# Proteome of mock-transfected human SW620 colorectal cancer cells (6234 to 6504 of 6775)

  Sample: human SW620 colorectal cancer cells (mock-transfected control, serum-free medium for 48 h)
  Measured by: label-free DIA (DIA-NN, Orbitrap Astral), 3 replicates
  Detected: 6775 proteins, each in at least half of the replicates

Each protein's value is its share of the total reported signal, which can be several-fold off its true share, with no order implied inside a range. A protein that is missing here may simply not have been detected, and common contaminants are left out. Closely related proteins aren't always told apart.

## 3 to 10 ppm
symbol,protein name
A1BG,Alpha-1B-glycoprotein
ABTB2,Ankyrin repeat and BTB/POZ domain-containing protein 2
ACOT4,Peroxisomal succinyl-coenzyme A thioesterase
ACVR1,Activin receptor type-1
ADAM17,Disintegrin and metalloproteinase domain-containing protein 17
ADSS1,Adenylosuccinate synthetase isozyme 1
AFAP1L2,Actin filament-associated protein 1-like 2
AGGF1,Angiogenic factor with G patch and FHA domains 1
AHCYL2,Adenosylhomocysteinase 3
AKAP11,A-kinase anchor protein 11
ALAS1,"5-aminolevulinate synthase, non-specific, mitochondrial"
ALKBH2,DNA oxidative demethylase ALKBH2
AMOTL2,Angiomotin-like protein 2
ANKRD11,Ankyrin repeat domain-containing protein 11
ANKRD46,Ankyrin repeat domain-containing protein 46
AP5M1,AP-5 complex subunit mu-1
APBB2,Amyloid beta precursor protein binding family B member 2
APC,Adenomatous polyposis coli protein
ARG1,Arginase-1
ARHGAP23,Rho GTPase-activating protein 23
ARL14EP,ARL14 effector protein
ARMC5,Armadillo repeat-containing protein 5
ASTE1,Single-strand DNA endonuclease ASTE1
ATOX1,Copper transport protein ATOX1
AXIN2,Axin-2
B4GALT5,"Beta-1,4-galactosyltransferase 5"
BARD1,BRCA1-associated RING domain protein 1
BCAS3,BCAS3 microtubule associated cell migration factor
BLTP2,Bridge-like lipid transfer protein family member 2
BRD9,Bromodomain-containing protein 9
BRF1,Transcription factor IIIB 90 kDa subunit
BRIP1,Fanconi anemia group J protein
BRPF3,Bromodomain and PHD finger-containing protein 3
BTBD9,BTB/POZ domain-containing protein 9
C18orf21,UPF0711 protein C18orf21
CALCOCO1,Calcium-binding and coiled-coil domain-containing protein 1
CASP8AP2,CASP8-associated protein 2
CCDC14,Coiled-coil domain-containing protein 14
CCNT2,Cyclin-T2
CCNYL1,Cyclin-Y-like protein 1
CCPG1,Cell cycle progression protein 1
CD320,CD320 antigen
CDH17,Cadherin-17
CDK19,Cyclin-dependent kinase 19
CENPE,Centromere-associated protein E
CENPP,Centromere protein P
CHD9,Chromodomain-helicase-DNA-binding protein 9
CHFR,E3 ubiquitin-protein ligase CHFR
CLCN2,Chloride channel protein 2
CLEC11A,C-type lectin domain family 11 member A
CNPY4,Protein canopy homolog 4
COBLL1,Cordon-bleu protein-like 1
COMMD5,COMM domain-containing protein 5
COP1,E3 ubiquitin-protein ligase COP1
COQ3,"Ubiquinone biosynthesis O-methyltransferase, mitochondrial"
CPEB4,Cytoplasmic polyadenylation element-binding protein 4
CPLX1,Complexin-1
CPVL,Probable serine carboxypeptidase CPVL
CTNNA2,Catenin alpha-2
CYB5A,Cytochrome b5
DENND4B,DENN domain-containing protein 4B
DEPDC1B,DEP domain-containing protein 1B
DGAT1,Diacylglycerol O-acyltransferase 1
DGKH,Diacylglycerol kinase eta
DGUOK,"Deoxyguanosine kinase, mitochondrial"
DMXL2,DmX-like protein 2
DNAJB14,DnaJ homolog subfamily B member 14
DNAJC14,DnaJ homolog subfamily C member 14
DONSON,Protein downstream neighbor of Son
DOT1L,"Histone-lysine N-methyltransferase, H3 lysine-79 specific"
DTX2,Probable E3 ubiquitin-protein ligase DTX2
EFCAB14,EF-hand calcium-binding domain-containing protein 14
EFR3A,Protein EFR3 homolog A
EGFR,Epidermal growth factor receptor
EIF4ENIF1,Eukaryotic translation initiation factor 4E transporter
EPC2,Enhancer of polycomb homolog 2
ERRFI1,ERBB receptor feedback inhibitor 1
ETV3,ETS translocation variant 3
EXTL3,Exostosin-like 3
FAM185A,Protein FAM185A
FBXO38,F-box only protein 38
FBXO5,F-box only protein 5
FCHSD2,F-BAR and double SH3 domains protein 2
FER,Tyrosine-protein kinase Fer
FNIP1,Folliculin-interacting protein 1
FPGT,Fucose-1-phosphate guanylyltransferase
FUT11,GDP-fucose protein O-fucosyltransferase 4
GALNT11,Polypeptide N-acetylgalactosaminyltransferase 11
GAS6,Growth arrest-specific protein 6
GBP1,Guanylate-binding protein 1
GCH1,GTP cyclohydrolase 1
GCNT1,"Beta-1,3-galactosyl-O-glycosyl-glycoprotein beta-1,6-N-acetylglucosaminyltransferase"
GEN1,Flap endonuclease GEN homolog 1
GLRX5,"Glutaredoxin-related protein 5, mitochondrial"
GNA12,Guanine nucleotide-binding protein subunit alpha-12
GNE,Bifunctional UDP-N-acetylglucosamine 2-epimerase/N-acetylmannosamine kinase
GON4L,GON-4-like protein
GORAB,RAB6-interacting golgin
GPRASP2,G-protein coupled receptor-associated sorting protein 2
GSPT2,Eukaryotic peptide chain release factor GTP-binding subunit ERF3B
GSTT1,Glutathione S-transferase theta-1
HGSNAT,Heparan-alpha-glucosaminide N-acetyltransferase
HMG20B,SWI/SNF-related matrix-associated actin-dependent regulator of chromatin subfamily E member 1-related
HPS4,BLOC-3 complex member HPS4
HSPBAP1,HSPB1-associated protein 1
ICOSLG,ICOS ligand
IFI35,Interferon-induced 35 kDa protein
IRF6,Interferon regulatory factor 6
KALRN,Kalirin
KANSL2,KAT8 regulatory NSL complex subunit 2
KAT14,Cysteine-rich protein 2-binding protein
KCTD18,BTB/POZ domain-containing protein KCTD18
KDF1,Keratinocyte differentiation factor 1
KDM1B,Lysine-specific histone demethylase 2
KDM4B,Lysine-specific demethylase 4B
KIAA1191,Putative monooxygenase p33MONOX
KIF13A,Kinesin-like protein KIF13A
KLHL26,Kelch-like protein 26
KMT2B,Histone-lysine N-methyltransferase 2B
KMT2C,Histone-lysine N-methyltransferase 2C
LAMP2,Lysosome-associated membrane glycoprotein 2
LCMT2,tRNA wybutosine-synthesizing protein 4
LIPE,Hormone-sensitive lipase
LMTK2,Serine/threonine-protein kinase LMTK2
LPIN3,Phosphatidate phosphatase LPIN3
LTBR,Tumor necrosis factor receptor superfamily member 3
LZTR1,Leucine-zipper-like transcriptional regulator 1
MAP2K5,Dual specificity mitogen-activated protein kinase kinase 5
MAP2K7,Dual specificity mitogen-activated protein kinase kinase 7
MAP3K6,Mitogen-activated protein kinase kinase kinase 6
MAPDA,N6-Methyl-AMP deaminase
MBNL2,Muscleblind-like protein 2
MCUB,"Calcium uniporter regulatory subunit MCUb, mitochondrial"
MED15,Mediator of RNA polymerase II transcription subunit 15
MEX3D,RNA-binding protein MEX3D
MFSD6,Major facilitator superfamily domain-containing protein 6
MICALL2,MICAL-like protein 2
MKNK1,MAP kinase-interacting serine/threonine-protein kinase 1
MMP15,Matrix metalloproteinase-15
MPZL2,Myelin protein zero-like protein 2
MSL2,E3 ubiquitin-protein ligase MSL2
MTARC1,Mitochondrial amidoxime-reducing component 1
MTCL3,Microtubule cross-linking factor 3
MTMR10,Myotubularin-related protein 10
MTUS1,Microtubule-associated tumor suppressor 1
MYBL2,Myb-related protein B
MYRF,Myelin regulatory factor
NDEL1,Nuclear distribution protein nudE-like 1
NDFIP2,NEDD4 family-interacting protein 2
NFKBIL1,NF-kappa-B inhibitor-like protein 1
NFU1,"NFU1 iron-sulfur cluster scaffold homolog, mitochondrial"
NGEF,Ephexin-1
NOTCH1,Neurogenic locus notch homolog protein 1
NPAT,Protein NPAT
NUDT8,Mitochondrial coenzyme A diphosphatase NUDT8
OAS1,2'-5'-oligoadenylate synthase 1
OSBPL6,Oxysterol-binding protein-related protein 6
P3H3,Prolyl 3-hydroxylase 3
PACS2,Phosphofurin acidic cluster sorting protein 2
PARP9,Protein mono-ADP-ribosyltransferase PARP9
PBLD,Phenazine biosynthesis-like domain-containing protein
PCGF1,Polycomb group RING finger protein 1
PCMTD2,Protein-L-isoaspartate O-methyltransferase domain-containing protein 2
PDE5A,"cGMP-specific 3',5'-cyclic phosphodiesterase"
PDE8A,"High affinity cAMP-specific and IBMX-insensitive 3',5'-cyclic phosphodiesterase 8A"
PEDS1,Plasmanylethanolamine desaturase 1
PEX13,Peroxisomal membrane protein PEX13
PHACTR2,Phosphatase and actin regulator 2
PHPT1,14 kDa phosphohistidine phosphatase
PI4K2B,Phosphatidylinositol 4-kinase type 2-beta
PIGH,Phosphatidylinositol N-acetylglucosaminyltransferase subunit H
PIWIL1,Piwi-like protein 1
PLAAT3,Phospholipase A and acyltransferase 3
PLEKHF1,Pleckstrin homology domain-containing family F member 1
PLEKHO2,Pleckstrin homology domain-containing family O member 2
PLOD2,"Procollagen-lysine,2-oxoglutarate 5-dioxygenase 2"
PNMA1,Paraneoplastic antigen Ma1
POSTN,Periostin
PPP1R13B,Apoptosis-stimulating of p53 protein 1
PPP1R16A,Protein phosphatase 1 regulatory subunit 16A
PPP1R3D,Protein phosphatase 1 regulatory subunit 3D
PPP1R9A,Neurabin-1
PPP2R3B,Serine/threonine-protein phosphatase 2A regulatory subunit B'' subunit beta
PRELID1,"PRELI domain-containing protein 1, mitochondrial"
PRR14,Proline-rich protein 14
PSRC1,Proline/serine-rich coiled-coil protein 1
PTPN3,Tyrosine-protein phosphatase non-receptor type 3
PTPRZ1,Receptor-type tyrosine-protein phosphatase zeta
PWWP2A,PWWP domain-containing protein 2A
R3HDM1,R3H domain-containing protein 1
R3HDM4,R3H domain-containing protein 4
RBSN,Rabenosyn-5
RCAN1,Calcipressin-1
RECQL4,ATP-dependent DNA helicase Q4
RFXAP,Regulatory factor X-associated protein
RGPD5,RANBP2-like and GRIP domain-containing protein 5/6
RGS10,Regulator of G-protein signaling 10
RGS12,Regulator of G-protein signaling 12
RGS3,Regulator of G-protein signaling 3
RNF170,E3 ubiquitin-protein ligase RNF170
RNF216,E3 ubiquitin-protein ligase RNF216
RPS6KA5,Ribosomal protein S6 kinase alpha-5
RTKN2,Rhotekin-2
SCAP,Sterol regulatory element-binding protein cleavage-activating protein
SCD5,Stearoyl-CoA desaturase 5
SEC11C,Signal peptidase complex catalytic subunit SEC11C
SEMA4G,Semaphorin-4G
SEZ6L2,Seizure 6-like protein 2
SGMS1,Phosphatidylcholine:ceramide cholinephosphotransferase 1
SIRT5,"NAD-dependent protein deacylase sirtuin-5, mitochondrial"
SLC20A2,Sodium-dependent phosphate transporter 2
SLC25A16,Solute carrier family 25 member 16
SLC26A6,Solute carrier family 26 member 6
SLC38A9,Neutral amino acid transporter 9
SLC6A8,Sodium- and chloride-dependent creatine transporter 1
SMCR8,Guanine nucleotide exchange protein SMCR8
SNAP47,Synaptosomal-associated protein 47
SOWAHC,Ankyrin repeat domain-containing protein SOWAHC
SPNS2,Sphingosine-1-phosphate transporter SPNS2
SREBF1,Sterol regulatory element-binding protein 1
SSH1,Protein phosphatase Slingshot homolog 1
ST3GAL4,"CMP-N-acetylneuraminate-beta-galactosamide-alpha-2,3-sialyltransferase 4"
STK35,Serine/threonine-protein kinase 35
SUFU,Suppressor of fused homolog
SULF2,Extracellular sulfatase Sulf-2
SUPT7L,STAGA complex 65 subunit gamma
SYTL1,Synaptotagmin-like protein 1
TADA1,Transcriptional adapter 1
TADA2A,Transcriptional adapter 2-alpha
TASOR2,Protein TASOR 2
TASP1,Threonine aspartase 1
TBC1D20,TBC1 domain family member 20
TEKT5,Tektin-5
TGFBR3,Transforming growth factor beta receptor type 3
TIMM8B,Mitochondrial import inner membrane translocase subunit Tim8 B
TJP3,Tight junction protein ZO-3
TMEM131,Transmembrane protein 131
TMEM161A,Transmembrane protein 161A
TMUB2,Transmembrane and ubiquitin-like domain-containing protein 2
TNFAIP2,Tumor necrosis factor alpha-induced protein 2
TNFAIP8,Tumor necrosis factor alpha-induced protein 8
TNK2,Activated CDC42 kinase 1
TOB2,Protein Tob2
TOPORS,E3 ubiquitin-protein ligase Topors
TPBG,Trophoblast glycoprotein
TRIM38,E3 ubiquitin-protein ligase TRIM38
TRPC4AP,Short transient receptor potential channel 4-associated protein
TTC14,Tetratricopeptide repeat protein 14
TUBB6,Tubulin beta-6 chain
UBE2J2,Ubiquitin-conjugating enzyme E2 J2
UBR3,E3 ubiquitin-protein ligase UBR3
ULK3,Serine/threonine-protein kinase ULK3
USP54,Ubiquitin carboxyl-terminal hydrolase 54
VPS13D,Intermembrane lipid transfer protein VPS13D
VPS35L,VPS35 endosomal protein-sorting factor-like
WDR19,WD repeat-containing protein 19
WDR20,WD repeat-containing protein 20
WIPF2,WAS/WASL-interacting protein family member 2
ZBTB21,Zinc finger and BTB domain-containing protein 21
ZC3H3,Zinc finger CCCH domain-containing protein 3
ZC3H8,Zinc finger CCCH domain-containing protein 8
ZFAND5,AN1-type zinc finger protein 5
ZFP1,Zinc finger protein 1 homolog
ZMYM1,Zinc finger MYM-type protein 1
ZNF195,Zinc finger protein 195
ZNF330,Zinc finger protein 330
ZNF384,Zinc finger protein 384
ZNF385A,Zinc finger protein 385A
ZNF689,Zinc finger protein 689
ZRSR2,U2 small nuclear ribonucleoprotein auxiliary factor 35 kDa subunit-related protein 2
ZZZ3,ZZ-type zinc finger-containing protein 3